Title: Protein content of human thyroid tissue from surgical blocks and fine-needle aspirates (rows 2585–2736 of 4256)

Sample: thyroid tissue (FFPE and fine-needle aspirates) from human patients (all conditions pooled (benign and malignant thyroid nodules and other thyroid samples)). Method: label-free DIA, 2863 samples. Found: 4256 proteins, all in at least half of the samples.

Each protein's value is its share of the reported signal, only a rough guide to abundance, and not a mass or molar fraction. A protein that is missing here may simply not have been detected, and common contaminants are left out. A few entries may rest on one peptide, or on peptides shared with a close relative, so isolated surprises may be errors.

PYGL [P06737] — 23 ppm, found in 2816 of 2863
KPNA6 [O60684] — 23 ppm, found in 2603 of 2863
CPS1 [P31327] — 23 ppm, found in 2570 of 2863
SCYL1 [Q96KG9] — 23 ppm, found in 2553 of 2863
PIP4K2A [P48426] — 23 ppm, found in 2762 of 2863
STAT5B [P51692] — 23 ppm, found in 2771 of 2863
GOSR2 [O14653] — 23 ppm, found in 2471 of 2863
PTPRA [P18433] — 23 ppm, found in 2458 of 2863
DBR1 [Q9UK59] — 23 ppm, found in 2622 of 2863
RBP1 [P09455] — 23 ppm, found in 2278 of 2863
CPOX [P36551] — 23 ppm, found in 2525 of 2863
LBR [Q14739] — 23 ppm, found in 1932 of 2863
PDK3 [Q15120] — 23 ppm, found in 2501 of 2863
NDUFS5 [O43920] — 23 ppm, found in 2663 of 2863
PDGFRB [P09619] — 23 ppm, found in 2615 of 2863
EIF4E [P06730] — 23 ppm, found in 2670 of 2863
NDUFA7 [O95182] — 23 ppm, found in 2366 of 2863
CSPG4 [Q6UVK1] — 23 ppm, found in 2568 of 2863
RPS6KA1 [Q15418] — 23 ppm, found in 2509 of 2863
CCDC90B [Q9GZT6] — 23 ppm, found in 2092 of 2863
NUMB [P49757] — 23 ppm, found in 2381 of 2863
ALOX5AP [P20292] — 23 ppm, found in 1444 of 2863
PPP2R5D [Q14738] — 23 ppm, found in 2760 of 2863
MAVS [Q7Z434] — 23 ppm, found in 2168 of 2863
PRPF38A [Q8NAV1] — 23 ppm, found in 2351 of 2863
DCTD [P32321] — 23 ppm, found in 2509 of 2863
NCBP2 [P52298] — 23 ppm, found in 2418 of 2863
ARL2 [P36404] — 23 ppm, found in 2606 of 2863
NQO1 [P15559] — 23 ppm, found in 1890 of 2863
CUL2 [Q13617] — 23 ppm, found in 2727 of 2863
CELF2 [O95319] — 23 ppm, found in 2193 of 2863
ATRN [O75882] — 23 ppm, found in 2576 of 2863
IGSF8 [Q969P0] — 23 ppm, found in 2574 of 2863
TMLHE [Q9NVH6] — 23 ppm, found in 2674 of 2863
PKN2 [Q16513] — 23 ppm, found in 2601 of 2863
CTSL [P07711] — 23 ppm, found in 2124 of 2863
LSR [Q86X29] — 23 ppm, found in 2256 of 2863
NUP133 [Q8WUM0] — 23 ppm, found in 2637 of 2863
NCAM1 [P13591] — 23 ppm, found in 2051 of 2863
NUP62 [P37198] — 23 ppm, found in 2768 of 2863
GBF1 [Q92538] — 23 ppm, found in 2769 of 2863
IGKV2-28 [A0A075B6P5] — 23 ppm, found in 2149 of 2863
RAB25 [P57735] — 23 ppm, found in 2131 of 2863
HERC4 [Q5GLZ8] — 23 ppm, found in 2457 of 2863
TRMT112 [Q9UI30] — 23 ppm, found in 2273 of 2863
TNPO3 [Q9Y5L0] — 23 ppm, found in 1954 of 2863
COMMD9 [Q9P000] — 23 ppm, found in 2662 of 2863
LGMN [Q99538] — 23 ppm, found in 2061 of 2863
GALK2 [Q01415] — 23 ppm, found in 2114 of 2863
LUC7L3 [O95232] — 23 ppm, found in 2766 of 2863
MTX1 [Q13505] — 23 ppm, found in 2675 of 2863
SP100 [P23497] — 23 ppm, found in 2690 of 2863
SFTPB [P07988] — 23 ppm, found in 1655 of 2863
MTARC2 [Q969Z3] — 23 ppm, found in 2608 of 2863
KIF2A [O00139] — 23 ppm, found in 2657 of 2863
MRPL24 [Q96A35] — 23 ppm, found in 2576 of 2863
BID [P55957] — 23 ppm, found in 2281 of 2863
NDUFS8 [O00217] — 23 ppm, found in 2341 of 2863
TBL1XR1 [Q9BZK7] — 23 ppm, found in 2385 of 2863
NLRX1 [Q86UT6] — 23 ppm, found in 2756 of 2863
GLYR1 [Q49A26] — 23 ppm, found in 2736 of 2863
VPS52 [Q8N1B4] — 23 ppm, found in 2598 of 2863
NUP35 [Q8NFH5] — 23 ppm, found in 2413 of 2863
LZIC [Q8WZA0] — 22 ppm, found in 2302 of 2863
RASA1 [P20936] — 22 ppm, found in 2588 of 2863
CTHRC1 [Q96CG8] — 22 ppm, found in 1634 of 2863
PCYT2 [Q99447] — 22 ppm, found in 1950 of 2863
LRRFIP1 [Q32MZ4] — 22 ppm, found in 2324 of 2863
MDP1 [Q86V88] — 22 ppm, found in 2031 of 2863
AK4 [P27144] — 22 ppm, found in 2381 of 2863
NDUFC2 [O95298] — 22 ppm, found in 1985 of 2863
C2CD5 [Q86YS7] — 22 ppm, found in 2449 of 2863
ECHDC3 [Q96DC8] — 22 ppm, found in 2481 of 2863
USE1 [Q9NZ43] — 22 ppm, found in 2516 of 2863
NHP2 [Q9NX24] — 22 ppm, found in 2664 of 2863
APIP [Q96GX9] — 22 ppm, found in 2669 of 2863
ODR4 [Q5SWX8] — 22 ppm, found in 2678 of 2863
GPHN [Q9NQX3] — 22 ppm, found in 2567 of 2863
OCLN [Q16625] — 22 ppm, found in 2139 of 2863
MTREX [P42285] — 22 ppm, found in 2718 of 2863
MXRA8 [Q9BRK3] — 22 ppm, found in 2348 of 2863
ECE1 [P42892] — 22 ppm, found in 2426 of 2863
GIPC1 [O14908] — 22 ppm, found in 2462 of 2863
RUSF1 [Q96GQ5] — 22 ppm, found in 2448 of 2863
DOCK1 [Q14185] — 22 ppm, found in 2630 of 2863
SH3PXD2B [A1X283] — 22 ppm, found in 2479 of 2863
SHPK [Q9UHJ6] — 22 ppm, found in 2500 of 2863
GSTT1 [P30711] — 22 ppm, found in 1637 of 2863
PON1 [P27169] — 22 ppm, found in 2426 of 2863
CFAP20 [Q9Y6A4] — 22 ppm, found in 2575 of 2863
RBM12B [Q8IXT5] — 22 ppm, found in 2596 of 2863
GTPBP1 [O00178] — 22 ppm, found in 2795 of 2863
MRPL11 [Q9Y3B7] — 22 ppm, found in 2387 of 2863
FAF1 [Q9UNN5] — 22 ppm, found in 2462 of 2863
XPOT [O43592] — 22 ppm, found in 2433 of 2863
CD2AP [Q9Y5K6] — 22 ppm, found in 2648 of 2863
PRPSAP1 [Q14558] — 22 ppm, found in 2534 of 2863
YLPM1 [P49750] — 22 ppm, found in 2472 of 2863
MYO1E [Q12965] — 22 ppm, found in 2723 of 2863
CARM1 [Q86X55] — 22 ppm, found in 2770 of 2863
PDS5B [Q9NTI5] — 22 ppm, found in 2773 of 2863
HSPA12A [O43301] — 22 ppm, found in 2487 of 2863
PGM2L1 [Q6PCE3] — 22 ppm, found in 2577 of 2863
DCAF8 [Q5TAQ9] — 22 ppm, found in 2710 of 2863
PPP2R5A [Q15172] — 22 ppm, found in 2371 of 2863
ITIH3 [Q06033] — 22 ppm, found in 2122 of 2863
EXOSC4 [Q9NPD3] — 22 ppm, found in 2721 of 2863
SLC12A4 [Q9UP95] — 22 ppm, found in 2401 of 2863
WDR11 [Q9BZH6] — 22 ppm, found in 2686 of 2863
TMEM192 [Q8IY95] — 22 ppm, found in 2183 of 2863
CTPS2 [Q9NRF8] — 22 ppm, found in 2549 of 2863
NUP88 [Q99567] — 22 ppm, found in 2254 of 2863
CRABP2 [P29373] — 22 ppm, found in 2267 of 2863
BRK1 [Q8WUW1] — 22 ppm, found in 2566 of 2863
GORASP2 [Q9H8Y8] — 21 ppm, found in 2484 of 2863
FHIT [P49789] — 21 ppm, found in 2312 of 2863
TTN [Q8WZ42] — 21 ppm, found in 2144 of 2863
MPG [P29372] — 21 ppm, found in 2382 of 2863
CIAO2A [Q9H5X1] — 21 ppm, found in 2578 of 2863
PITPNB [P48739] — 21 ppm, found in 2714 of 2863
IGKV2D-24 [A0A075B6R9] — 21 ppm, found in 2373 of 2863
UBA7 [P41226] — 21 ppm, found in 2666 of 2863
EMC10 [Q5UCC4] — 21 ppm, found in 2426 of 2863
PPM1G [O15355] — 21 ppm, found in 2248 of 2863
GNAO1 [P09471] — 21 ppm, found in 2092 of 2863
CASK [O14936] — 21 ppm, found in 2758 of 2863
NAB2 [Q15742] — 21 ppm, found in 1638 of 2863
TMOD1 [P28289] — 21 ppm, found in 2282 of 2863
ARAP1 [Q96P48] — 21 ppm, found in 2669 of 2863
UCHL5 [Q9Y5K5] — 21 ppm, found in 2611 of 2863
PHLDB1 [Q86UU1] — 21 ppm, found in 2614 of 2863
BCAS2 [O75934] — 21 ppm, found in 2694 of 2863
COL4A3 [Q01955] — 21 ppm, found in 1433 of 2863
MX1 [P20591] — 21 ppm, found in 2656 of 2863
KLC4 [Q9NSK0] — 21 ppm, found in 2530 of 2863
MRPS6 [P82932] — 21 ppm, found in 1723 of 2863
CKMT1A [P12532] — 21 ppm, found in 1903 of 2863
COG3 [Q96JB2] — 21 ppm, found in 2444 of 2863
MRPL47 [Q9HD33] — 21 ppm, found in 2361 of 2863
CD14 [P08571] — 21 ppm, found in 2605 of 2863
IGKV1D-33 [P01593] — 21 ppm, found in 1936 of 2863
RABIF [P47224] — 21 ppm, found in 1800 of 2863
CHI3L1 [P36222] — 21 ppm, found in 1522 of 2863
CPSF1 [Q10570] — 21 ppm, found in 2716 of 2863
DNAJB2 [P25686] — 21 ppm, found in 2436 of 2863
NAA10 [P41227] — 21 ppm, found in 2582 of 2863
MRPL2 [Q5T653] — 21 ppm, found in 2148 of 2863
CFHR1 [Q03591] — 21 ppm, found in 2169 of 2863
TUBGCP2 [Q9BSJ2] — 21 ppm, found in 2525 of 2863
PLCD1 [P51178] — 21 ppm, found in 2448 of 2863
TACC1 [O75410] — 21 ppm, found in 2565 of 2863
RAB9A [P51151] — 21 ppm, found in 2412 of 2863